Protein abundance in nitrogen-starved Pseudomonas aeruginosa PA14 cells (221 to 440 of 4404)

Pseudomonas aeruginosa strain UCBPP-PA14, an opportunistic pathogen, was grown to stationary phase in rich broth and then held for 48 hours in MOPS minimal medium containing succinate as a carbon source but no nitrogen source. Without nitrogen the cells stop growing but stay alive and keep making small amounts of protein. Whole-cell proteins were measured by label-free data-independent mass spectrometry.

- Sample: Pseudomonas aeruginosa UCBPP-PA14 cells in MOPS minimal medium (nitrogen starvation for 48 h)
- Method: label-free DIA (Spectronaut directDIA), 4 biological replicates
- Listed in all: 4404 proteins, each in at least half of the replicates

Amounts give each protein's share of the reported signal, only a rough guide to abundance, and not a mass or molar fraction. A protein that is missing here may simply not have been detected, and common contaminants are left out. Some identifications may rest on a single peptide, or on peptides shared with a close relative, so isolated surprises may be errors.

| Gene | Name | Amount (%) |
| --- | --- | --- |
| mucB | Negative regulator for alginate biosynthesis MucB | 0.089 |
| tig | Trigger factor | 0.088 |
| phaC1 | Poly(3-hydroxyalkanoic acid) synthase 1 | 0.088 |
| sthA | Soluble pyridine nucleotide transhydrogenase | 0.088 |
| rpsH | Small ribosomal subunit protein uS8 | 0.088 |
| minD | Cell division inhibitor MinD | 0.088 |
| rpsM | Small ribosomal subunit protein uS13 | 0.087 |
| mreB | Cell shape-determining protein MreB | 0.087 |
| thrS | Threonine--tRNA ligase | 0.087 |
| PA14_70740 | Putative exported protein | 0.087 |
| osmC | Osmotically inducible protein OsmC | 0.087 |
| PA14_51260 | Putative lipoprotein | 0.085 |
| purL | Phosphoribosylformylglycinamidine synthase | 0.085 |
| PA14_56850 | Putative lipoprotein | 0.085 |
| estA | Esterase EstA | 0.084 |
| ilvE | Branched-chain-amino-acid aminotransferase | 0.084 |
| ctpA | Putative carboxyl-terminal protease | 0.083 |
| chpA | Histidine kinase | 0.083 |
| surA | Chaperone SurA | 0.083 |
| PA14_53200 | DUF2059 domain-containing protein | 0.082 |
| rplC | Large ribosomal subunit protein uL3 | 0.081 |
| rpoD | RNA polymerase sigma factor RpoD | 0.081 |
| fbpA | Putative iron ABC transporter, periplasmic iron-binding protein | 0.081 |
| PA14_62680 | CsbD domain-containing protein | 0.081 |
| PA14_72640 | Putative ABC transporter, periplasmic binding protein | 0.081 |
| atpC | ATP synthase epsilon chain | 0.08 |
| PA14_14390 | Putative ABC-type transport protein, periplasmic c | 0.08 |
| rnr | Ribonuclease R | 0.08 |
| pilQ | Type 4 fimbrial biogenesis outer membrane protein PilQ | 0.08 |
| gyrA | DNA gyrase subunit A | 0.08 |
| rho | Transcription termination factor Rho | 0.079 |
| rplR | Large ribosomal subunit protein uL18 | 0.079 |
| gabD | Succinate-semialdehyde dehydrogenase, NADP-dependent activity | 0.079 |
| tal | Transaldolase | 0.079 |
| PA14_30980 | Secreted protein | 0.079 |
| rplP | Large ribosomal subunit protein uL16 | 0.078 |
| cheA | Histidine kinase | 0.078 |
| pfpI | Protease PfpI | 0.078 |
| ompH | Putative outer membrane efflux protein | 0.078 |
| bkdR | Transcriptional regulator BkdR | 0.077 |
| fur | Ferric uptake regulation protein | 0.077 |
| PA14_63270 | Putative short-chain dehydrogenase | 0.076 |
| PA14_62650 | DUF748 domain-containing protein | 0.076 |
| fadD1 | Long-chain-fatty-acid--CoA ligase | 0.076 |
| PA14_46890 | Putative short-chain dehydrogenase | 0.076 |
| algC | Phosphomannomutase/phosphoglucomutase | 0.076 |
| cpo | Chloroperoxidase | 0.076 |
| rpmC | Large ribosomal subunit protein uL29 | 0.075 |
| metG | Methionine--tRNA ligase | 0.074 |
| PA14_00480 | DUF1161 domain-containing protein | 0.074 |
| parB | Probable chromosome-partitioning protein ParB | 0.074 |
| infC | Translation initiation factor IF-3 | 0.073 |
| napA | Periplasmic nitrate reductase | 0.073 |
| PA14_61190 | Putative hemolysin activation/secretion protein | 0.073 |
| rplV | Large ribosomal subunit protein uL22 | 0.073 |
| adhA | Alcohol dehydrogenase, zinc-containing | 0.072 |
| bcp | Thioredoxin peroxidase | 0.072 |
| yfcY | Putative acyl-CoA thiolase | 0.072 |
| rpsF | Small ribosomal subunit protein bS6 | 0.071 |
| gap2 | Glyceraldehyde-3-phosphate dehydrogenase-like protein | 0.071 |
| fleQ | Transcriptional regulator FleQ | 0.071 |
| pykA | Pyruvate kinase | 0.071 |
| accD | Acetyl-coenzyme A carboxylase carboxyl transferase subunit beta | 0.071 |
| PA14_16640 | Putative lipoprotein | 0.07 |
| PA14_33900 | Putative aldehyde dehydrogenase | 0.07 |
| gcd | Glucose dehydrogenase | 0.07 |
| proS | Proline--tRNA ligase | 0.069 |
| dnaN | Beta sliding clamp | 0.069 |
| phaC2 | Poly(3-hydroxyalkanoic acid) synthase 2 | 0.069 |
| rpsN | Small ribosomal subunit protein uS14 | 0.068 |
| eco | Ecotin | 0.067 |
| PA14_54640 | Probable enoyl-CoA hydratase/isomerase | 0.067 |
| hemY | Putative enzyme of heme biosynthesis | 0.067 |
| dksA | RNA polymerase-binding transcription factor DksA | 0.067 |
| PA14_57130 | Nucleotide-binding protein PA14_57130 | 0.067 |
| nuoC | NADH-quinone oxidoreductase subunit C/D | 0.067 |
| gcvP1 | Glycine dehydrogenase (decarboxylating) | 0.066 |
| nuoF | NADH-quinone oxidoreductase subunit F | 0.066 |
| phuR | Putative haem/haemoglobin uptake outer membrane receptor PhuR | 0.066 |
| PA14_07870 | Putative binding protein component of ABC transporter | 0.066 |
| rplM | Large ribosomal subunit protein uL13 | 0.066 |
| PA14_52060 | Dehydrogenase | 0.066 |
| fabB | 3-oxoacyl-[acyl-carrier-protein] synthase 1 | 0.065 |
| opgG | Glucans biosynthesis protein G | 0.065 |
| PA14_57690 | Z-ring associated protein G | 0.065 |
| grpE | Protein GrpE | 0.065 |
| yajC | Sec translocon accessory complex subunit YajC | 0.064 |
| nadE | NH(3)-dependent NAD(+) synthetase | 0.064 |
| PA14_00470 | Dodecin flavoprotein | 0.064 |
| PA14_57050 | Putative short chain dehydrogenase | 0.064 |
| PA14_19350 | Putative peptidase or cellulase | 0.064 |
| nuh | Nonspecific ribonucleoside hydrolase | 0.063 |
| ssb | Single-stranded DNA-binding protein | 0.063 |
| ilvD | Dihydroxy-acid dehydratase | 0.063 |
| purC | Phosphoribosylaminoimidazole-succinocarboxamide synthase | 0.063 |
| PA14_53040 | MliC domain-containing protein | 0.063 |
| lysS | Lysine--tRNA ligase | 0.063 |
| PA14_12760 | Probable ATP-dependent RNA helicase | 0.063 |
| glnS | Glutamine--tRNA ligase | 0.063 |
| pilJ | Type IV pili methyl-accepting chemotaxis transducer PilJ | 0.063 |
| secD | Protein translocase subunit SecD | 0.063 |
| PA14_46520 | Lipoprotein | 0.063 |
| PA14_16840 | Putative lipoprotein | 0.062 |
| ribH | 6,7-dimethyl-8-ribityllumazine synthase | 0.062 |
| gltL | Putative ATP-binding component of ABC transporter | 0.062 |
| rpsQ | Small ribosomal subunit protein uS17 | 0.061 |
| ftsA | Cell division protein FtsA | 0.061 |
| ompR | Two-component response regulator OmpR | 0.061 |
| PA14_40860 | Putative sterol carrier protein | 0.06 |
| PA14_61200 | Haemagg_act domain-containing protein | 0.06 |
| qor | Quinone oxidoreductase | 0.06 |
| greA | Transcription elongation factor GreA | 0.06 |
| PA14_06600 | Putative acyl-CoA dehydrogenase | 0.06 |
| dppA4 | Di/tripeptide-binding protein 4 | 0.059 |
| PA14_47550 | Glutathione peroxidase | 0.059 |
| PA14_20770 | STAS-domain containing protein PA14_20770 | 0.059 |
| rpsL | Small ribosomal subunit protein uS12 | 0.058 |
| aruC | Acetylornithine aminotransferase | 0.058 |
| topA | DNA topoisomerase 1 | 0.058 |
| PA14_43840 | Putative dienelactone hydrolase family protein | 0.058 |
| rpsS | Small ribosomal subunit protein uS19 | 0.058 |
| ubiE | Ubiquinone/menaquinone biosynthesis C-methyltransferase UbiE | 0.057 |
| argS | Arginine--tRNA ligase | 0.057 |
| PA14_29800 | Putative chemotaxis transducer | 0.057 |
| PA14_14230 | Putative periplasmic transport protein | 0.057 |
| PA14_13010 | Methionine ABC transporter substrate-binding protein | 0.057 |
| asd | Aspartate-semialdehyde dehydrogenase | 0.057 |
| putA | Bifunctional protein PutA | 0.057 |
| PA14_51860 | HIT domain-containing protein | 0.057 |
| pheT | Phenylalanine--tRNA ligase beta subunit | 0.057 |
| secA | Protein translocase subunit SecA | 0.057 |
| minE | Cell division topological specificity factor | 0.057 |
| iscS | Cysteine desulfurase IscS | 0.056 |
| gcvH1 | Glycine cleavage system H protein | 0.056 |
| PA14_01780 | Putative nucleoside 2-deoxyribosyltransferase | 0.056 |
| hmgA | Homogentisate 1,2-dioxygenase | 0.056 |
| clpP | ATP-dependent Clp protease proteolytic subunit | 0.056 |
| uspA | Putative universal stress protein | 0.055 |
| PA14_58410 | Putative outer membrane porin | 0.055 |
| PA14_32280 | Immunity protein Imm33 domain-containing protein | 0.055 |
| PA14_11750 | Probable acetyltransferase | 0.055 |
| PA14_43290 | Putative lipoprotein | 0.055 |
| mqoB | Probable malate:quinone oxidoreductase | 0.055 |
| fimV | Motility hub protein FimV | 0.055 |
| gatA | Glutamyl-tRNA(Gln) amidotransferase subunit A | 0.055 |
| metK | S-adenosylmethionine synthase | 0.054 |
| gsp69 | Probable oxidoreductase | 0.054 |
| prpD | 2-methylcitrate dehydratase | 0.054 |
| PA14_29590 | Putative transcriptional regulator | 0.054 |
| leuS | Leucine--tRNA ligase | 0.054 |
| cc4 | Cytochrome c4 | 0.054 |
| PA14_47130 | DUF883 domain-containing protein | 0.054 |
| rplW | Large ribosomal subunit protein uL23 | 0.054 |
| PA14_61300 | Putative methyl-accepting chemotaxis protein (MCP) | 0.053 |
| fdnH | Formate dehydrogenase iron-sulfur subunit | 0.053 |
| gcvT2 | Glycine cleavage system T protein | 0.053 |
| prs | Ribose-phosphate pyrophosphokinase | 0.053 |
| PA14_73120 | Putative periplasmic transport protein | 0.053 |
| fdnG | Formate dehydrogenase-O, major subunit | 0.053 |
| PA14_25840 | Electron transfer flavoprotein-ubiquinone oxidoreductase | 0.053 |
| msrA | Peptide methionine sulfoxide reductase MsrA | 0.053 |
| rpmA | Large ribosomal subunit protein bL27 | 0.052 |
| PA14_42820 | Putative hydrolase, isochorismatase family | 0.052 |
| rpsO | Small ribosomal subunit protein uS15 | 0.052 |
| hemB | Delta-aminolevulinic acid dehydratase | 0.052 |
| ccoP | Cbb3-type cytochrome c oxidase subunit | 0.052 |
| ggt | Glutathione hydrolase proenzyme | 0.052 |
| ppk | Polyphosphate kinase | 0.052 |
| bkdB | Dihydrolipoamide acetyltransferase component of pyruvate dehydrogenase complex | 0.051 |
| aspA | Aspartate ammonia-lyase | 0.051 |
| pckA | Phosphoenolpyruvate carboxykinase (ATP) | 0.051 |
| PA14_16260 | Putative oxidoreductase, FAD/FMN-binding | 0.051 |
| PA14_53000 | Putative pterin-4-alpha-carbinolamine dehydratase | 0.051 |
| rhlR | Acylhomoserine lactone dependent transcriptional regulator | 0.051 |
| ileS | Isoleucine--tRNA ligase | 0.05 |
| trx-1 | Putative thioredoxin | 0.05 |
| tyrB | Aminotransferase | 0.05 |
| PA14_24880 | Putative lipoprotein | 0.05 |
| hemL | Glutamate-1-semialdehyde 2,1-aminomutase | 0.05 |
| PA14_71030 | Putative glycine betaine/L-proline ABC transporter, periplasmic component | 0.05 |
| dppA1 | Di/tripeptide-binding protein 1 | 0.05 |
| rplL | Large ribosomal subunit protein bL12 | 0.05 |
| fabD | Malonyl CoA-acyl carrier protein transacylase | 0.049 |
| PA14_44080 | START domain-containing protein | 0.049 |
| btuE | Glutathione peroxidase | 0.049 |
| PA14_33160 | Uncharacterized protein PA14_33160 | 0.049 |
| cysP | Sulfate-binding protein of ABC transporter | 0.049 |
| glyS | Glycine--tRNA ligase beta subunit | 0.049 |
| fpvA | Ferripyoverdine receptor | 0.049 |
| acsB | Acetyl-coenzyme A synthetase | 0.049 |
| nusG | Transcription termination/antitermination protein NusG | 0.049 |
| PA14_26280 | Putative chemotaxis transducer | 0.049 |
| dapD | 2,3,4,5-tetrahydropyridine-2,6-dicarboxylate N-succinyltransferase | 0.048 |
| ppiB | Peptidyl-prolyl cis-trans isomerase | 0.048 |
| dnaJ | Chaperone protein DnaJ | 0.048 |
| PA14_67050 | Putative amino acid ABC transporter, periplasmic amino acid-binding protein | 0.048 |
| rhlE | ATP-dependent RNA helicase RhlE | 0.048 |
| rplX | Large ribosomal subunit protein uL24 | 0.048 |
| rnk | Nucleoside diphosphate kinase regulator | 0.047 |
| galU | UTP--glucose-1-phosphate uridylyltransferase | 0.047 |
| PA14_42160 | Circularly permuted ATP-grasp type 2 domain-containing protein | 0.047 |
| PA14_03090 | Putative CBS domain | 0.047 |
| PA14_27310 | Winged helix-turn-helix domain-containing protein | 0.047 |
| rplQ | Large ribosomal subunit protein bL17 | 0.047 |
| PA14_29230 | Putative hydrolase | 0.047 |
| rpsT | Small ribosomal subunit protein bS20 | 0.047 |
| PA14_05230 | Probable cystathionine gamma-lyase | 0.047 |
| PA14_30800 | Putative nitroreductase | 0.047 |
| cheB | Protein-glutamate methylesterase/protein-glutamine glutaminase | 0.047 |
| sbp | Sulfate-binding protein | 0.047 |
| cpoB | Cell division coordinator CpoB | 0.047 |
| dapA | 4-hydroxy-tetrahydrodipicolinate synthase | 0.046 |
| ldh | Leucine dehydrogenase | 0.046 |
| PA14_22330 | Putative glycine betaine-binding protein | 0.046 |
| PA14_54660 | Probable enoyl-CoA hydratase/isomerase | 0.046 |
| PA14_15120 | Putative membrane or periplasmic protein | 0.046 |
| gyrB | DNA gyrase subunit B | 0.046 |
| rmlD | dTDP-4-dehydrorhamnose reductase | 0.046 |
| fabV | Enoyl-[acyl-carrier-protein] reductase [NADH] | 0.046 |
| mscL | Large-conductance mechanosensitive channel | 0.046 |